## Hydroxylysine kinase (Hykk), Mus musculus [Q5U5V2]

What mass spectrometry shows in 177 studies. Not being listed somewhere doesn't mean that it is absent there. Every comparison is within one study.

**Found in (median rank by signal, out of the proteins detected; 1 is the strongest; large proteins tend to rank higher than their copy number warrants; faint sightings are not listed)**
• kidney tubules	rank 430 of 6100 (2 studies, 370 to 490)
• kidney	rank 510 of 5100 (27 studies, middle half 410 to 640)
• kidney cortex	rank 370 of 1700 (1 study)
• urine	rank 600 of 2000 (1 study)
• liver	rank 1000 of 4800 (85 studies, middle half 850 to 1300)
• alveolar type 2 cells	rank 1100 of 3700 (1 study)
• hepatocytes	rank 1300 of 4900 (4 studies, 820 to 3600)
• kidney glomerulus	rank 2400 of 8800 (1 study)
• cerebrospinal fluid	rank 1400 of 2800 (1 study)
• glomerulus	rank 2000 of 5100 (4 studies, 1200 to 3100)
• kidney (Mus musculus with Mouse kidney parvovirus)	rank 1300 of 2100 (1 study)
• mini-oocytes	rank 2300 of 6000 (1 study)
• primary hepatocytes	rank 2200 of 4900 (2 studies, 1700 to 2800)
• cortical astrocytes	rank 2600 of 6500 (1 study)
• glomeruli	rank 3200 of 9700 (1 study)
• oocytes	rank 2300 of 4700 (2 studies, 2100 to 2500)
• nucleus pulposus	rank 2200 of 4300 (1 study)
• CGR8 cells	rank 2800 of 6000 (1 study)
• large intestine	rank 3100 of 7300 (1 study)
• visceral adipose tissue	rank 3000 of 6400 (2 studies, 2300 to 3800)
• cardiac outflow tract	rank 3000 of 6200 (1 study)
• liver sinusoidal endothelial cells	rank 3100 of 6500 (1 study)
• full-grown oocytes	rank 2500 of 4200 (1 study)
• thoracic aorta	rank 3500 of 7900 (1 study)
• stomach	rank 3600 of 7700 (3 studies, 2600 to 4700)
• subcutaneous adipose tissue	rank 3900 of 8700 (1 study)
• embryo head	rank 3700 of 7400 (1 study)
• cortex	rank 3600 of 6700 (1 study)
• lung	rank 3600 of 6800 (10 studies, middle half 2800 to 3900)
• subcutaneous white adipose tissue	rank 3500 of 6100 (3 studies, 3500 to 4000)
• adipose tissue	rank 3600 of 6500 (1 study)
• gonadal adipose tissue	rank 3700 of 6400 (1 study)
• sciatic nerve	rank 4000 of 7000 (3 studies, 3900 to 4300)
• small intestine	rank 3500 of 5200 (1 study)
• embryonic stem cells	rank 3600 of 5300 (2 studies, 3200 to 3900)
• pancreatic islets	rank 4500 of 8400 (3 studies, 4100 to 4500)
• cerebral cortex	rank 4200 of 6800 (1 study)
• embryo	rank 3800 of 5700 (1 study)
• head	rank 3900 of 5800 (1 study)
• hippocampus	rank 4300 of 7100 (4 studies, 2800 to 5200)
• astrocytes	rank 4200 of 6800 (2 studies, 3800 to 4700)
• microglia	rank 4300 of 7000 (3 studies, 3800 to 5100)
• brain endothelial cells	rank 4600 of 7200 (1 study)
• striatum	rank 4800 of 7800 (1 study)
• neural progenitor cells	rank 4300 of 6300 (1 study)
• embryonic fibroblasts	rank 4900 of 7800 (2 studies, 3700 to 6200)
• colon	rank 5400 of 9400 (2 studies, 4400 to 6500)
• peritoneal macrophages	rank 4600 of 6800 (1 study)
• spleen	rank 5100 of 8200 (4 studies, 4300 to 5800)
• brain	rank 5300 of 8300 (5 studies, 2000 to 5700)
• brown adipose tissue	rank 4900 of 7000 (2 studies, 4200 to 5500)
• ovary	rank 5300 of 7900 (1 study)
• jejunum	rank 5200 of 7600 (2 studies, 3600 to 6800)
• thalamus	rank 5600 of 8800 (1 study)
• intestine	rank 5400 of 8000 (1 study)
• forebrain	rank 5300 of 7600 (1 study)

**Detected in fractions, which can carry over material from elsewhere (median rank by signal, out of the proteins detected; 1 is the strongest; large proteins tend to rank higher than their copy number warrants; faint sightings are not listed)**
• kidney, nuclear extract	rank 930 of 7200 (1 study)
• liver, cytoplasm	rank 910 of 6600 (1 study)

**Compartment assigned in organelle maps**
• cytoplasm	liver

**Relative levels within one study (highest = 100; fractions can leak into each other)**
• kidney 100, liver 33, brain 10
• kidney 100
• kidney 100, liver 39, brain 14
• kidney 100, liver 9, large intestine 6, stomach 5, down to brain 2

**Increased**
• Ctu1 knockout vs control, both with 50 nM rapamycin — mouse EPP2 pancreatic cancer cells with doxycycline-induced Cas9 — 2.2x (n=5)
• Elp3 knockout vs control, both with 50 nM rapamycin — mouse EPP2 pancreatic cancer cells with doxycycline-induced Cas9 — 2.1x (n=5)
• 50 nM rapamycin (40 h) vs DMSO in Ctu1 knockout cells — mouse EPP2 pancreatic cancer cells with doxycycline-induced Cas9 — 1.9x (n=5)
• 50 nM rapamycin (40 h) vs DMSO in Elp3 knockout cells — mouse EPP2 pancreatic cancer cells with doxycycline-induced Cas9 — 2x (n=5)
• 4 weeks vs 1 week of age — kidney of C57BL/6J mice — 2.5x (n=10)
• high-fat diet vs chow diet, both vehicle-treated — liver tissue of adult male C57BL/6N mice on a high-fat diet vs liver tissue of adult male C57BL/6N mice on a chow diet — 1.8x (n=3)
• high-fat diet vs regular chow diet, 3 months — liver of Ldlr-deficient mice — 1.8x (n=6)
• p62 S351A knock-in vs p62 wild type, both with hepatocyte Atg7 knockout — cytoplasmic fraction of livers from 3-month-old C57BL/6 mice — 2x
• p62 T352A knock-in vs p62 wild type, both with hepatocyte Atg7 knockout — cytoplasmic fraction of livers from 3-month-old C57BL/6 mice — 2.2x
• 4F mini-oocytes (day 21) vs in vivo fully grown oocytes — oocyte-like cells (mini-oocytes) induced in culture from mouse embryonic stem cells vs fully grown oocytes collected from ovaries of mice — 1.6x (n=3)

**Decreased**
• epiblast-like stem cells (72 h) vs 2iL ground state — mouse E14Tg2a embryonic stem cells — quantified only in 2iL ground state (n=3)
• 2iL to serum/LIF for 1 day vs 2iL — mouse E14Tg2a embryonic stem cells — quantified only in 2iL ground state (n=3)
• 2iL to serum/LIF for 3 days vs 2iL — mouse E14Tg2a embryonic stem cells — quantified only in 2iL ground state (n=3)
• 2iL to serum/LIF for 7 days vs 2iL — mouse E14Tg2a embryonic stem cells — quantified only in 2iL ground state (n=3)
• wild-type Citrobacter rodentium infection vs uninfected — intestinal epithelial cells isolated from the colon of mice — 2.8x (n=2)
• unilateral ureteral obstruction vs sham operation — kidney of adult mice — 6.6x (n=5)
• ischemia-reperfusion injury vs sham, both on control diet — kidney of male mice — 1.6x (n=3)
• Apc/Smad4 intestinal cancer cachexia vs wild-type littermates, females — liver of C57BL/6N-background mice — 1.4x (n=2)
• Apc/Smad4 intestinal cancer cachexia vs wild-type littermates, males — liver of C57BL/6N-background mice — 1.4x (n=2)
• SEKI melanoma xenograft cachexia vs tumour-free controls, females — liver of BALB/c nude mice — 1.5x (n=2)
• CCl4 vs olive oil control — liver of male C57BL/6 mice — 1.4x (n=3)
• hepatocyte Tsc1 knockout with RagA GTP vs wild type — livers of adult female mice after 24 h fasting — 1.7x (n=4)
• liver-specific Lonp1 knockout vs wild type — liver of mice — 2.2x (n=3)
• hepatocyte-specific Atg7 knockout vs control — cytoplasmic fraction of livers from 3-month-old C57BL/6 mice — 2.8x
• hepatocyte Atg7 knockout with p62 S351A vs control — cytoplasmic fraction of livers from 3-month-old C57BL/6 mice — 1.5x
• long-acting glucagon analogue vs vehicle, chow diet — liver of mice — 1.5x (n=4)
• APP NL-G-F knock-in vs wild type, 12 months old — CD11b-positive microglia isolated from cerebrum of mice — 1.8x (n=3)
• postnatal day 5 vs day 2 — oocytes isolated from mouse ovaries — 4x (n=6)
• beta-cell Vps41 knockout vs floxed control — pancreatic islets of female mice — 1.6x (n=3)
• early diplotene vs late pachytene spermatocytes — sorted male germ cells from mouse testis — quantified only in Late pachytene (n=3)

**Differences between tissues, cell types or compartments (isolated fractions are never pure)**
• kidney vs brain — Mus musculus — 9.8x higher (n=2)
• kidney vs brain — Mus musculus — 7.2x higher (n=2)
• kidney vs liver, ZT4 — Mus musculus nuclear extract — 8.9x higher (n=3)
• kidney vs liver, ZT7 — Mus musculus nuclear extract — 10x higher (n=3)
• kidney vs liver, ZT10 — Mus musculus nuclear extract — 2.4x higher (n=3)
• liver vs brain — Mus musculus — 3.3x higher (n=2)
• liver vs brain — Mus musculus — 2.8x higher (n=2)
• lung vs kidney — Mus musculus — quantified only in kidney (n=3)
• lung vs liver, ZT7 — Mus musculus nuclear extract — 1.7x lower (n=3)
• lung vs liver, ZT10 — Mus musculus nuclear extract — 4.9x lower (n=3)

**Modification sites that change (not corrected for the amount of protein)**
• K56 lactylation (Q5U5V2): severe AKI day 7 vs control — kidney of mice — 3.2x lower (n=3)